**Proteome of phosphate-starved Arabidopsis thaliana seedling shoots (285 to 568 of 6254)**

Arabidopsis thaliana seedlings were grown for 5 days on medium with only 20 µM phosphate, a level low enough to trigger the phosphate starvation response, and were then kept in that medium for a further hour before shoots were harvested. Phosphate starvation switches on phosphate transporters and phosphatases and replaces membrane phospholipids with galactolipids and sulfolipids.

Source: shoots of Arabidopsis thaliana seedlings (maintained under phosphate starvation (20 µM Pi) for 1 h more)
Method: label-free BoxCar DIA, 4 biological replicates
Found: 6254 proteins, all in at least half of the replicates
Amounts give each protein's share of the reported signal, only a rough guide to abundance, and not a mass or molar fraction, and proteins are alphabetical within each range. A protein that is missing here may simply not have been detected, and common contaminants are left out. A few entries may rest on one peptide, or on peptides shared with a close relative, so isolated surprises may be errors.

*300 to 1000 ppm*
AAE3 (Oxalate--CoA ligase)
AAO (L-ascorbate oxidase)
AATP1 (ADP,ATP carrier protein 1, chloroplastic)
ABCG36 (ABC transporter G family member 36)
ABCG41 (ABC transporter G family member 41)
ACLB-2 (ATP-citrate synthase beta chain protein 2)
ACO4 (1-aminocyclopropane-1-carboxylate oxidase 4)
ACR12 (ACT domain-containing protein ACR12)
ACT11 (Actin-11)
ACX1 (Peroxisomal acyl-coenzyme A oxidase 1)
ADG2 (Glucose-1-phosphate adenylyltransferase large subunit 1, chloroplastic)
AED3 (Aspartyl protease AED3)
AGT1 (Serine--glyoxylate aminotransferase)
AHA9 (ATPase 9, plasma membrane-type)
AHB1 (Anaerobic nitrite reductase AHB1)
AIM1 (Peroxisomal fatty acid beta-oxidation multifunctional protein AIM1)
AMY3 (Alpha-amylase 3, chloroplastic)
AOC4 (Allene oxide cyclase 4, chloroplastic)
APF2 (Aspartyl protease family protein 2)
APM1 (Aminopeptidase M1)
APS3 (ATP-sulfurylase 3, chloroplastic)
ASP1 (Aspartate aminotransferase, mitochondrial)
ASP2 (Aspartate aminotransferase, cytoplasmic isozyme 1)
ASP3 (Aspartate aminotransferase 3, chloroplastic)
At1g07750 (AT1G07750 protein)
At1g09640 (Probable elongation factor 1-gamma 1)
At1g18070 (T10F20.8 protein)
At1g21350 (At1g21350)
At1g21900 (Transmembrane emp24 domain-containing protein p24delta5)
At1g22410 (Phospho-2-dehydro-3-deoxyheptonate aldolase)
At1g23190 (Probable phosphoglucomutase, cytoplasmic 1)
At1g30230 (Elongation factor 1-delta 1)
AT1G45201.1
At1g52360 (Coatomer subunit beta'-2)
At1g53240 (Malate dehydrogenase 1, mitochondrial)
At1g56580 ((thale cress) hypothetical protein)
At1g57720 (Probable elongation factor 1-gamma 2)
At1g62020 (Coatomer subunit alpha-1)
At1g65820 (Glutathione S-transferase 3, mitochondrial)
At1g66430 (Probable fructokinase-6, chloroplastic)
At1g67280 (Probable lactoylglutathione lyase, chloroplastic)
AT1G70770.1
At1g71500 (Uncharacterized protein At1g71500)
At1g75220 (Sugar transporter ERD6-like 6)
At2g10940 (At2g10940/F15K19.1)
At2g20420 (Succinate--CoA ligase [ADP-forming] subunit beta, mitochondrial)
At2g21160 (Translocon-associated protein subunit alpha)
At2g31390 (Probable fructokinase-1)
At2g32520 (Alpha/beta-Hydrolases superfamily protein)
At2g43590 (Endochitinase At2g43590)
At3g08030 (Uncharacterized protein At3g08030)
At3g20370 (TRAF-like family protein)
AT3G44100.1
At3g52470 ((thale cress) hypothetical protein)
At3g52990 (Pyruvate kinase)
At3g55800 (Sedoheptulose-1,7-bisphosphatase, chloroplastic)
At3g58140 (Phenylalanine--tRNA ligase, chloroplastic/mitochondrial)
AT4G14420.1
At4g15390 (HSR201 like protein)
At4g20440 (Small nuclear ribonucleoprotein-associated protein)
AT4G22010.1
At4g23680 (Bet v I/Major latex protein domain-containing protein)
At4g25900 (glucose-6-phosphate 1-epimerase)
At4g33360 (Uncharacterized protein At4g33360)
AT5G08570.1
AT5G13420.1
At5g16450 (Putative 4-hydroxy-4-methyl-2-oxoglutarate aldolase 2)
AT5G19770.1
AT5G26260.1
At5g26710 (Glutamate--tRNA ligase, cytoplasmic)
At5g38940 (Germin-like protein subfamily 1 member 11)
AT5G44020.1
At5g61310 (Probable cytochrome c oxidase subunit 5C-3)
ATP4 (ATP synthase protein MI25)
ATPC (ATP synthase subunit gamma, mitochondrial)
BGLU22 (Beta-glucosidase 22)
BXL7 (Probable beta-D-xylosidase 7)
CARB (Carbamoyl phosphate synthase arginine-specific large chain, chloroplastic)
CAT2 (Catalase-2)
CHC1 (Clathrin heavy chain 1)
CHLP (Geranylgeranyl diphosphate reductase, chloroplastic)
CICDH (Cytosolic isocitrate dehydrogenase [NADP])
CLPC2 (Chaperone protein ClpC2, chloroplastic)
COR47 (Dehydrin COR47)
COX2 (Cytochrome c oxidase subunit 2)
CP31A (31 kDa ribonucleoprotein, chloroplastic)
CPEFG (Elongation factor G, chloroplastic)
CPN60A1 (Chaperonin 60 subunit alpha 1, chloroplastic)
CPX1 (Coproporphyrinogen-III oxidase 1, chloroplastic)
CRC (12S seed storage protein CRC)
CYCLASE1 (Cyclase-like protein 1)
CYP18-3 (Peptidyl-prolyl cis-trans isomerase CYP18-3)
CYP19-1 (Peptidyl-prolyl cis-trans isomerase CYP19-1)
CYSC1 (Bifunctional L-3-cyanoalanine synthase/cysteine synthase C1, mitochondrial)
DAAT (D-amino-acid transaminase, chloroplastic)
DGR2 (Protein DUF642 L-GALACTONO-1,4-LACTONE-RESPONSIVE GENE 2)
DHAD (Dihydroxy-acid dehydratase, chloroplastic)
DIM (Delta(24)-sterol reductase)
DIR20 (Dirigent protein 20)
DIR7 (Dirigent protein 7)
DRP1A (Phragmoplastin DRP1A)
DVR (Divinyl chlorophyllide a 8-vinyl-reductase, chloroplastic)
EGC2 (EG45-like domain containing protein 2)
EIF4A3 (Eukaryotic initiation factor 4A-III homolog)
ENODL19 (Early nodulin-like protein 19)
FAHD1 (Oxaloacetate tautomerase FAHD1, mitochondrial)
FBA2 (Fructose-bisphosphate aldolase 2, chloroplastic)
FDH1 (Formate dehydrogenase, chloroplastic/mitochondrial)
FLA13 (Fasciclin-like arabinogalactan protein 13)
FLA7 (Fasciclin-like arabinogalactan protein 7)
FLU (Protein FLUORESCENT IN BLUE LIGHT, chloroplastic)
FOLD2 (Bifunctional protein FolD 2)
FOX1 (Berberine bridge enzyme-like 3)
FSD1 (Superoxide dismutase [Fe] 1, chloroplastic)
FTSH1 (ATP-dependent zinc metalloprotease FTSH 1, chloroplastic)
FUM1 (Fumarate hydratase 1, mitochondrial)
GAD1 (Glutamate decarboxylase 1)
GAD2 (Glutamate decarboxylase 2)
GLDP1 (Glycine dehydrogenase (decarboxylating) 1, mitochondrial)
GLO1 (Glycolate oxidase 1)
GRXS17 (Monothiol glutaredoxin-S17)
H2B (Histone H2B.6)
HEMC (Porphobilinogen deaminase, chloroplastic)
HSP70-15 (Heat shock 70 kDa protein 15)
HSP90-4 (Heat shock protein 90-4)
HSP90-5 (Heat shock protein 90-5, chloroplastic)
IBI1 (Aspartate--tRNA ligase 2, cytoplasmic)
IGPS (Indole-3-glycerol phosphate synthase, chloroplastic)
JAL22 (Jacalin-related lectin 22)
JAL35 (Jacalin-related lectin 35)
JAL41 (Jacalin-related lectin 41)
KTI5 (Kunitz trypsin inhibitor 5)
LACS4 (Long chain acyl-CoA synthetase 4)
LAS1 (Lanosterol synthase)
LHCA4 (Chlorophyll a-b binding protein 4, chloroplastic)
LOX2 (Lipoxygenase 2, chloroplastic)
MDAR1 (Monodehydroascorbate reductase 1, peroxisomal)
MDAR2 (Monodehydroascorbate reductase 2)
MPA1 (Puromycin-sensitive aminopeptidase)
MPPalpha1 (Probable mitochondrial-processing peptidase subunit alpha-1, mitochondrial)
MS2 (5-methyltetrahydropteroyltriglutamate--homocysteine methyltransferase 2)
NAD-ME2 (NAD-dependent malic enzyme 2, mitochondrial)
NAD7 (NADH dehydrogenase [ubiquinone] iron-sulfur protein 2)
NAPRT2 (Nicotinate phosphoribosyltransferase 2)
ND1 (NADH-ubiquinone oxidoreductase chain 1)
NSP3 (Thiohydroximate-O-sulfate sulfur/sulfate-lyase (nitrile-forming) NSP3)
OASA1 (Cysteine synthase 1)
OEP161 (Outer envelope pore protein 16-1, chloroplastic)
OXP1 (5-oxoprolinase 1)
P5CSA (Delta-1-pyrroline-5-carboxylate synthase A)
PAE7 (Pectin acetylesterase 7)
PAP13 (Probable plastid-lipid-associated protein 13, chloroplastic)
PATL2 (Patellin-2)
PBB1 (Proteasome subunit beta type-7-A)
PBP1 (PYK10-binding protein 1)
PDH2 (Pyruvate dehydrogenase E1 component subunit beta-1, mitochondrial)
PDIL1-1 (Protein disulfide isomerase-like 1-1)
PDIL1-4 (Protein disulfide isomerase-like 1-4)
PDX11 (Pyridoxal 5'-phosphate synthase subunit PDX1.1)
PER37 (Peroxidase 37)
PER39 (Peroxidase 39)
PER45 (Peroxidase 45)
petA (Cytochrome f)
PFK3 (ATP-dependent 6-phosphofructokinase 3)
PGIC (Glucose-6-phosphate isomerase, cytosolic)
PGIP1 (Polygalacturonase inhibitor 1)
PGIP2 (Polygalacturonase inhibitor 2)
PGM1 (2,3-bisphosphoglycerate-independent phosphoglycerate mutase 1)
PIP2-6 (Probable aquaporin PIP2-6)
PORB (Protochlorophyllide reductase B, chloroplastic)
PPC1 (Phosphoenolpyruvate carboxylase 1)
PPC2 (Phosphoenolpyruvate carboxylase 2)
PRF1 (Profilin-1)
psbA (Photosystem II protein D1)
psbB (Photosystem II CP47 reaction center protein)
PTAC16 (Protein PLASTID TRANSCRIPTIONALLY ACTIVE 16, chloroplastic)
PYRE-F (Uridine 5'-monophosphate synthase)
RABH1B (Ras-related protein RABH1b)
RER4 (Protein RETICULATA-RELATED 4, chloroplastic)
RPE (Ribulose-5-phosphate-3-epimerase, chloroplastic)
RPL15A/RPL15B (Large ribosomal subunit protein eL15z)
RPL21A (Large ribosomal subunit protein eL21z/eL21y)
RPL27B (Large ribosomal subunit protein eL27y)
RPL34A (Large ribosomal subunit protein eL34z)
RPL35B (Large ribosomal subunit protein uL29y)
RPL6C/RPL6B (Large ribosomal subunit protein eL6x)
RPL8A (Large ribosomal subunit protein uL2z)
RPN3A (26S proteasome non-ATPase regulatory subunit 3 homolog A)
RPP2A (Large ribosomal subunit protein P2z)
RPS15AA (Small ribosomal subunit protein uS8z/uS8w)
RPS15AD (Small ribosomal subunit protein uS8x)
rps18 (Small ribosomal subunit protein bS18c)
RPS26A (Small ribosomal subunit protein eS26y)
RPS27AB/RPS27AC (Ubiquitin-ribosomal protein eS31y fusion protein)
RPS7B (Small ribosomal subunit protein eS7y)
RPSaA (Small ribosomal subunit protein uS2z)
SAHH1 (Adenosylhomocysteinase 1)
SCPL49 (Serine carboxypeptidase-like 49)
SHM2 (Serine hydroxymethyltransferase 2, mitochondrial)
SHM4 (Serine hydroxymethyltransferase 4)
SPS4 (Sucrose-phosphate synthase 4)
SQD1 (UDP-sulfoquinovose synthase, chloroplastic)
SRC2 (Protein SRC2 homolog)
SSU2 (3-isopropylmalate dehydratase small subunit 2)
STR4 (Rhodanese-like domain-containing protein 4, chloroplastic)
SUS4 (Sucrose synthase 4)
THRRS (Threonine--tRNA ligase, mitochondrial 1)
TIC20-II (Protein TIC 20-II, chloroplastic)
TMN12 (Transmembrane 9 superfamily member 12)
TPP2 (Tripeptidyl-peptidase 2)
TUBB5 (Tubulin beta-5 chain)
TUFA (Elongation factor Tu, mitochondrial)
UCR1-1/UCR1-2 (Cytochrome b-c1 complex subunit Rieske-1, mitochondrial)
UGP2 (UTP--glucose-1-phosphate uridylyltransferase 2)
UGP3 (UTP--glucose-1-phosphate uridylyltransferase 3, chloroplastic)
VEP1 (3-oxo-Delta(4,5)-steroid 5-beta-reductase)
VHA-H (V-type proton ATPase subunit H)
WIN1 (Acetylornithine aminotransferase, chloroplastic/mitochondrial)
XTH18 (Probable xyloglucan endotransglucosylase/hydrolase protein 18)
ycf4 (Photosystem I assembly protein Ycf4)

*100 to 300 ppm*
ACX3 (Acyl-coenzyme A oxidase 3, peroxisomal)
AIR12 (Auxin-induced in root cultures protein 12)
ALIS1 (ALA-interacting subunit 1)
APS1 (Glucose-1-phosphate adenylyltransferase small subunit, chloroplastic)
At1g13370 (Histone H3-like 1)
At1g33600 (Leucine-rich repeat (LRR) family protein)
At3g05500 (REF/SRPP-like protein At3g05500)
At3g16530 (Lectin-like protein At3g16530)
At3g24170 (Glutathione reductase, cytosolic)
At3g56460 (Enoyl reductase (ER) domain-containing protein)
At3g58610 (Ketol-acid reductoisomerase, chloroplastic)
AT3G61820.1
At4g16260 (Probable glucan endo-1,3-beta-glucosidase At4g16260)
At4g24830 (Argininosuccinate synthase, chloroplastic)
At5g15320 (ATP synthase E chain)
AT5G56350.1
ATS3A (Embryo-specific protein ATS3A)
BIP2 (Heat shock 70 kDa protein BIP2)
CAD9 (Probable cinnamyl alcohol dehydrogenase 9)
CCT1 (T-complex protein 1 subunit alpha)
CDC48A (Cell division control protein 48 homolog A)
CHLD (Magnesium-chelatase subunit ChlD, chloroplastic)
CLPR1 (ATP-dependent Clp protease proteolytic subunit-related protein 1, chloroplastic)
CNX1 (Calnexin homolog 1)
CSY3 (Citrate synthase 3, peroxisomal)
DHQS (3-dehydroquinate synthase, chloroplastic)
DJ1E (DJ-1 protein homolog E)
ECA4 (Calcium-transporting ATPase 4, endoplasmic reticulum-type)
ENODL2 (Early nodulin-like protein 2)
EXL4 (Protein EXORDIUM-like 4)
FAD6 (Omega-6 fatty acid desaturase, chloroplastic)
FMOGS-OX2 (Flavin-containing monooxygenase FMO GS-OX2)
FPS2 (Farnesyl pyrophosphate synthase 2)
GBSS1 (Granule-bound starch synthase 1, chloroplastic/amyloplastic)
GDH1 (Glutamate dehydrogenase 1)
HSP70-7 (Heat shock 70 kDa protein 7, chloroplastic)
IMDH1 (3-isopropylmalate dehydrogenase 1, chloroplastic)
KTI4 (Kunitz trypsin inhibitor 4)
MLP34 (MLP-like protein 34)
NIA2 (Nitrate reductase [NADH] 2)
PAA1 (Proteasome subunit alpha type-6-A)
PAD1 (Proteasome subunit alpha type-7-A)
PED1 (3-ketoacyl-CoA thiolase 2, peroxisomal)
PFP-ALPHA1 (Pyrophosphate--fructose 6-phosphate 1-phosphotransferase subunit alpha 1)
PGI1 (Glucose-6-phosphate isomerase 1, chloroplastic)
PME19/PME30 (Probable pectinesterase/pectinesterase inhibitor 19)
PRF2 (Profilin-2)
RABG3A (Ras-related protein RABG3a)
RACK1A (Small ribosomal subunit protein RACK1z)
RAD23B (Ubiquitin receptor RAD23b)
RGP2 (UDP-arabinopyranose mutase 2)
RIDA (Reactive Intermediate Deaminase A, chloroplastic)
RPI3 (Probable ribose-5-phosphate isomerase 3, chloroplastic)
RPL5 (Large ribosomal subunit protein uL5c)
RPN2A (26S proteasome non-ATPase regulatory subunit 1 homolog A)
RPS2A/RPS2B (Small ribosomal subunit protein uS5z)
SDH (Sorbitol dehydrogenase)
SDH1-1 (Succinate dehydrogenase [ubiquinone] flavoprotein subunit 1, mitochondrial)
SPS1 (Sucrose-phosphate synthase 1)
STP1 (Sugar transport protein 1)
TAT (Tyrosine aminotransferase)
TRX5 (Thioredoxin H5)
UGT88A1 (UDP-glycosyltransferase 88A1)
XTH7 (Probable xyloglucan endotransglucosylase/hydrolase protein 7)